Canis lupus S-formylglutathione hydrolase (ESD) [E2RCQ9]

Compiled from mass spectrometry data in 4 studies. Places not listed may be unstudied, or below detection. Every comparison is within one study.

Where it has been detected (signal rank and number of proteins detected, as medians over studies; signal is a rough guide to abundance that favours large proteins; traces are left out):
* endothelial colony-forming cells [no. 1100 of 7200 (1 study)]
* mammary tumor [no. 1100 of 2000 (1 study)]

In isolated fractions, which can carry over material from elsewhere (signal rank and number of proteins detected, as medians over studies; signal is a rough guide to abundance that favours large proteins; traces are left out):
* distal colon, mucus [no. 450 of 3600 (1 study)]
* cecum, mucus [no. 420 of 2700 (1 study)]
* ileum, mucus [no. 530 of 3100 (1 study)]
* duodenum, mucus [no. 570 of 3300 (1 study)]
* proximal colon, mucus [no. 560 of 3200 (1 study)]
* jejunum, mucus [no. 590 of 3500 (1 study)]

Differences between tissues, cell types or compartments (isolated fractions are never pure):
* pooled cerebrospinal fluid from dogs | SEC fraction 3 (EV-enriched) vs intact CSF | 10× higher (n=3)
* pooled cerebrospinal fluid from dogs | SEC fraction 3 vs SEC fraction 5 | 14× higher (n=3)